Mus musculus Cdv3 – Protein CDV3 (entries 1 to 220 of 440)

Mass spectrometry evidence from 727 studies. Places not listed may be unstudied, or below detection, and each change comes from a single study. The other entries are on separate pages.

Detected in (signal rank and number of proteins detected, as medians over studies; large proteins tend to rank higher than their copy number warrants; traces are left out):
  CGR8 cells — rank 200 of 6000 (1 study)
  Renca cells — rank 100 of 920 (1 study)
  cortical cultures — rank 110 of 1100 (1 study)
  late 2-cell embryo — rank 320 of 5200 (2 studies, 300 to 330)
  RIL-175 cells — rank 190 of 1900 (1 study)
  Pfa1 cells — rank 290 of 4100 (1 study)
  mini-oocytes — rank 370 of 6000 (1 study)
  BMA3.1A7 cells — rank 370 of 5500 (1 study)
  late 1-cell embryo — rank 370 of 5200 (2 studies, 350 to 380)
  lymph node T cells — rank 420 of 7000 (1 study)
  pancreatic cancer cells — rank 430 of 7100 (1 study)
  small cell lung cancer cells — rank 420 of 5700 (1 study)
  B16-F10 cells — rank 580 of 7400 (1 study)
  tenocytes — rank 530 of 6200 (1 study)
  immortalized bone marrow-derived macrophages — rank 450 of 4400 (5 studies, 310 to 2400)
  oocytes — rank 310 of 2000 (9 studies, middle half 260 to 470)
  pancreas — rank 580 of 7000 (3 studies, 210 to 950)
  lens — rank 390 of 3100 (2 studies, 190 to 580)
  MEF cells — rank 540 of 5100 (1 study)
  cultured hippocampal neurons — rank 510 of 4400 (1 study)
  MII oocytes — rank 550 of 5200 (3 studies, 400 to 700)
  embryo — rank 560 of 5400 (2 studies, 240 to 890)
  Paneth cells (Mus musculus with Salmonella enterica) — rank 530 of 4600 (1 study)
  CD8+ T cells — rank 650 of 6500 (14 studies, middle half 510 to 970)
  NIH-3T3 cells — rank 540 of 4600 (8 studies, middle half 440 to 820)
  embryonic cerebral cortex — rank 630 of 6200 (2 studies, 570 to 700)
  blood progenitor cells — rank 740 of 8300 (1 study)
  femur — rank 650 of 6200 (1 study)
  pluripotent stem cells — rank 690 of 7000 (1 study)
  Paneth cells — rank 580 of 4600 (1 study)
  renal proximal tubule cells — rank 400 of 2000 (1 study)
  mast cells — rank 730 of 6600 (1 study)
  cytotoxic T cells — rank 740 of 6600 (5 studies, 650 to 900)
  somites — rank 790 of 7500 (1 study)
  posterior presomitic mesoderm — rank 790 of 7400 (1 study)
  head — rank 700 of 5800 (1 study)
  cardiac endothelial cells — rank 430 of 2100 (1 study)
  neuroblastoma tumor — rank 860 of 8200 (2 studies, 850 to 860)
  neocortex — rank 680 of 5100 (1 study)
  LM3 cells — rank 720 of 5800 (1 study)
  bone marrow pro/pre-B cells — rank 620 of 4200 (1 study)
  cancer-associated fibroblasts — rank 730 of 5500 (1 study)
  4-cell embryo — rank 410 of 1700 (4 studies, 370 to 590)
  ML-1 cells — rank 820 of 7000 (1 study)
  MC3T3 cells — rank 220 of 480 (1 study)
  J774A.1 cells — rank 760 of 5900 (1 study)
  kidney medullary cells — rank 650 of 4200 (1 study)
  leukemia stem cells — rank 790 of 6100 (2 studies, 750 to 820)
  1-cell embryo — rank 460 of 2000 (2 studies, 360 to 560)
  anterior presomitic mesoderm — rank 890 of 7500 (1 study)
  MPC3 cells — rank 520 of 2500 (1 study)
  blastocyst — rank 670 of 4200 (5 studies, 300 to 830)
  morula — rank 510 of 2400 (4 studies, 420 to 690)
  tail tendon — rank 510 of 2300 (1 study)
  skin fibroblasts — rank 780 of 5400 (1 study)
  3T3-L1 adipocytes — rank 580 of 3000 (1 study)
  BV-2 cells — rank 840 of 6000 (5 studies, 120 to 1000)
  pelvis — rank 850 of 6100 (1 study)
  embryonic stem cells — rank 760 of 4900 (26 studies, middle half 530 to 1100)
  forearm bone — rank 880 of 6400 (1 study)
  neural progenitor cells — rank 530 of 2400 (3 studies, 520 to 1200)
  induced regulatory T cells — rank 680 of 3800 (1 study)
  osteoclasts — rank 650 of 3400 (1 study)
  E0771 cells — rank 870 of 6000 (1 study)
  LLC cells — rank 840 of 5500 (1 study)
  Neuro-2a cells — rank 950 of 6900 (3 studies, 760 to 3100)
  Pfa1 embryonic fibroblasts — rank 500 of 1900 (1 study)
  primary hepatocytes — rank 810 of 4900 (2 studies, 730 to 890)
  mammary tumor cells — rank 610 of 2800 (2 studies, 330 to 880)
  orthotopic ovarian tumor — rank 350 of 930 (1 study)
  spinal cord neural stem cells — rank 850 of 5400 (1 study)
  marginal zone B cells — rank 820 of 4900 (1 study)
  splenic marginal zone B cells — rank 820 of 4900 (1 study)
  cardiac outflow tract — rank 920 of 6200 (1 study)
  pancreatic epithelial cells — rank 860 of 5400 (1 study)
  MutuDC cells — rank 960 of 6400 (1 study)
  C2C12 myotubes — rank 730 of 3700 (4 studies, 520 to 1300)
  8-cell embryo — rank 520 of 1900 (4 studies, 410 to 640)
  spinal cord stem cell cultures — rank 840 of 4900 (1 study)
  Th17 cells — rank 810 of 4600 (2 studies, 530 to 1100)
  pancreatic cancer organoids — rank 880 of 5100 (1 study)
  lineage-negative bone marrow cells — rank 780 of 4000 (1 study)
  diaphragm — rank 970 of 6100 (1 study)
  preCFU-E bone marrow progenitors — rank 840 of 4400 (1 study)
  muscle — rank 740 of 3500 (2 studies, 670 to 820)
  germinal vesicle oocytes — rank 780 of 3800 (2 studies, 530 to 1000)
  mIMCD-3 cells — rank 910 of 5100 (2 studies, 820 to 990)
  peripheral nerve — rank 690 of 2900 (1 study)
  embryonic fibroblasts — rank 900 of 4800 (26 studies, middle half 590 to 1100)
  thymus — rank 1100 of 7800 (3 studies, 610 to 1300)
  Ba/F3 cells — rank 910 of 4900 (3 studies, 700 to 2600)
  B16 cells — rank 980 of 5600 (1 study)
  RAW264.7 cells — rank 920 of 4900 (5 studies, 460 to 1200)
  embryo head — rank 1100 of 7400 (1 study)
  soleus muscle — rank 870 of 4200 (7 studies, 360 to 1500)
  primary myoblasts — rank 950 of 5000 (2 studies, 790 to 1100)
  2-cell embryo — rank 580 of 1800 (2 studies, 570 to 580)
  full-grown oocytes — rank 760 of 3200 (2 studies, 280 to 1200)
  intestine — rank 1200 of 7600 (3 studies, 800 to 1600)
  sciatic nerve — rank 1100 of 6400 (5 studies, 700 to 2400)
  gastruloids — rank 980 of 5000 (1 study)
  gastrocnemius muscle — rank 780 of 3100 (6 studies, 680 to 1500)
  reticulocytes — rank 630 of 2000 (1 study)
  testis — rank 1100 of 5500 (8 studies, middle half 990 to 1300)
  bone marrow-derived macrophages (Mus musculus with Mycobacterium avium) — rank 660 of 2100 (1 study)
  CLU177 cells — rank 920 of 4100 (1 study)
  metaphase II oocytes — rank 580 of 1600 (1 study)
  cultured microglia — rank 1200 of 7000 (1 study)
  activated splenocytes — rank 1000 of 5000 (1 study)
  AML12 cells — rank 930 of 4100 (3 studies, 880 to 1000)
  GT1-7 cells — rank 890 of 3700 (1 study)
  muscle stem cells — rank 1100 of 5900 (2 studies, 680 to 1600)
  T cells — rank 1000 of 5100 (4 studies, 420 to 1800)
  frontal cortex — rank 960 of 4200 (3 studies, 780 to 1100)
  granulosa cells — rank 840 of 3200 (1 study)
  bEnd.3 cells — rank 1100 of 5300 (2 studies, 980 to 1200)
  colonic mucus — rank 580 of 1500 (1 study)
  visceral adipose tissue — rank 1200 of 6300 (2 studies, 320 to 2000)
  lung fibroblasts — rank 1300 of 7100 (1 study)
  C2C12 myoblasts — rank 620 of 1700 (1 study)
  right atrium — rank 1100 of 5500 (1 study)
  podocytes — rank 1300 of 7400 (1 study)
  natural killer cells — rank 1000 of 4600 (2 studies, 990 to 1100)
  Hoxb8 progenitor cells — rank 1100 of 4800 (1 study)
  RAW264.7 cells (Mus musculus with Streptococcus suis) — rank 820 of 2800 (1 study)
  pericytes — rank 1100 of 5000 (1 study)
  blood plasma — rank 590 of 1400 (2 studies, 300 to 870)
  immortalized macrophages — rank 910 of 3400 (2 studies, 270 to 1500)
  hematopoietic progenitor cells — rank 1300 of 6600 (1 study)
  naive CD8+ T cells — rank 1100 of 4700 (2 studies, 930 to 1200)
  colon crypt stem cells — rank 630 of 1600 (1 study)
  round spermatids — rank 1200 of 6100 (2 studies, 700 to 1800)
  oocytes and preimplantation embryos — rank 820 of 2600 (1 study)
  cerebellum — rank 1100 of 4500 (10 studies, middle half 900 to 1700)
  naive CD4+ T cells — rank 990 of 3800 (3 studies, 690 to 1500)
  pre-B cells — rank 880 of 3000 (2 studies, 380 to 1400)
  CT26 cells — rank 740 of 2100 (1 study)
  forebrain — rank 1100 of 4700 (2 studies, 750 to 1500)
  spermatocytes — rank 1400 of 7000 (1 study)
  γδT17 cells — rank 1300 of 6100 (1 study)
  preMegE bone marrow progenitors — rank 1100 of 4200 (1 study)
  spinal cord — rank 930 of 3300 (5 studies, 570 to 1300)
  Hoxb8-FL cells — rank 840 of 2600 (1 study)
  spleen — rank 1300 of 6100 (11 studies, middle half 1100 to 2000)
  Hepa 1-6 cells — rank 1300 of 6100 (2 studies, 1200 to 1400)
  B cells — rank 1300 of 6000 (3 studies, 970 to 2700)
  activated B cells — rank 1500 of 7800 (2 studies, 680 to 2300)
  lung tumor — rank 1200 of 5000 (2 studies, 840 to 1500)
  IMG microglial cells — rank 1500 of 7700 (2 studies, 1200 to 1700)
  kidney tubules — rank 1300 of 6100 (2 studies, 1200 to 1400)
  CD4+ T cells — rank 1400 of 6600 (8 studies, middle half 1000 to 1800)
  NCU10K cells — rank 1000 of 3600 (1 study)
  spermatogonia — rank 1300 of 5900 (2 studies)
  fibroblasts — rank 1400 of 6400 (2 studies, 800 to 1900)
  activated T cells — rank 810 of 2300 (1 study)
  spleen B cells — rank 1300 of 5900 (2 studies, 1100 to 1600)
  olfactory bulb — rank 1000 of 3600 (3 studies, 440 to 1300)
  intestinal organoids — rank 1200 of 4600 (3 studies, 920 to 1200)
  retinal progenitor cells — rank 1200 of 4700 (1 study)
  pancreatic islets — rank 1300 of 5700 (6 studies, 1000 to 1700)
  bone marrow monocytes — rank 1100 of 4100 (1 study)
  lung adenocarcinoma cells — rank 1300 of 5500 (1 study)
  activated CD4+ T cells — rank 1200 of 4600 (2 studies, 1100 to 1300)
  subcutaneous adipose tissue — rank 1400 of 6200 (2 studies, 530 to 2300)
  cortical neurons — rank 1200 of 4900 (9 studies, middle half 880 to 2100)
  skin — rank 1300 of 5500 (2 studies, 1300 to 1400)
  skeletal muscle — rank 1100 of 3500 (14 studies, middle half 750 to 1300)
  extensor digitorum longus muscle — rank 1000 of 3400 (2 studies, 1000 to 1100)
  stomach — rank 1600 of 7700 (3 studies, 1500 to 4700)
  neural stem cells — rank 1200 of 4000 (3 studies, 400 to 1300)
  lung — rank 1300 of 5000 (19 studies, middle half 930 to 1500)
  Hoxb8-derived macrophages — rank 1300 of 5100 (2 studies, 1300 to 1400)
  colon secretory progenitor cells — rank 620 of 1100 (1 study)
  colon absorptive progenitor cells — rank 760 of 1600 (1 study)
  MH22a cells — rank 1500 of 6300 (1 study)
  cortical projection neurons — rank 710 of 1400 (1 study)
  brainstem — rank 1300 of 5000 (2 studies, 890 to 1800)
  thalamus — rank 1800 of 8800 (1 study)
  left ventricle — rank 1300 of 4900 (4 studies, 1100 to 2200)
  cortical neurons (Mus musculus with West Nile virus) — rank 1300 of 4800 (1 study)
  liver sinusoidal endothelial cells — rank 1600 of 6500 (1 study)
  macrophages — rank 1500 of 5500 (2 studies, 1100 to 1800)
  blood myeloid cells — rank 1500 of 6000 (1 study)
  cecum — rank 1300 of 4200 (1 study)
  inhibitory forebrain neurons — rank 1200 of 3800 (1 study)
  bone marrow-derived dendritic cells — rank 1100 of 3200 (1 study)
  cerebral cortex — rank 1400 of 5000 (13 studies, middle half 1400 to 1900)
  kidney abscess (Mus musculus with Staphylococcus aureus) — rank 940 of 2100 (1 study)
  type II pneumocytes — rank 820 of 1600 (1 study)
  aorta — rank 1200 of 3600 (5 studies, 550 to 2100)
  cortico-hippocampal neurons — rank 1300 of 3800 (1 study)
  gonadal white adipocytes — rank 1800 of 7600 (1 study)
  liver — rank 1500 of 4800 (79 studies, middle half 1200 to 1700)
  spleen T cells — rank 1200 of 3300 (1 study)
  bone marrow — rank 1400 of 4400 (4 studies, 1100 to 3900)
  mammary xenograft tumor (Homo sapiens with Mus musculus) — rank 1900 of 8100 (1 study)
  KPK cells — rank 1300 of 3700 (1 study)
  muscle satellite cells — rank 1100 of 2700 (1 study)
  striatum — rank 1600 of 5400 (8 studies, middle half 1000 to 2100)
  alveolar type 2 cells — rank 1300 of 3700 (1 study)
  quadriceps muscle — rank 1200 of 3100 (3 studies, 670 to 1400)
  intestinal crypts — rank 1400 of 4100 (1 study)
  muscle-tendon junction — rank 1300 of 3400 (1 study)
  bone marrow-derived macrophages — rank 1300 of 3600 (13 studies, middle half 980 to 1400)
  brain endothelial cells — rank 1500 of 4300 (5 studies, 1400 to 2500)
  lens fiber cells — rank 1100 of 2400 (1 study)
  hypothalamus — rank 1400 of 3900 (7 studies, 810 to 2700)
  cochlea — rank 810 of 1300 (1 study)
  heart left ventricle — rank 1300 of 3500 (4 studies, 640 to 2300)
  colon — rank 1400 of 3900 (9 studies, middle half 1000 to 1500)
  calvaria — rank 1500 of 4600 (1 study)
  circle of Willis — rank 1400 of 4000 (1 study)
  colon (Mus musculus with Citrobacter rodentium) — rank 1600 of 4700 (1 study)
  heart — rank 1400 of 3800 (28 studies, middle half 1200 to 1800)
  cortex — rank 1300 of 3400 (4 studies, 400 to 2000)
  blood basophils — rank 1400 of 3700 (1 study)
  bone marrow inflammatory monocytes — rank 1900 of 6700 (1 study)
  corpus callosum — rank 1700 of 5100 (2 studies, 1200 to 2100)
  colon enterocytes — rank 900 of 1500 (1 study)
  epididymal white adipose tissue — rank 1700 of 5500 (4 studies, 940 to 2000)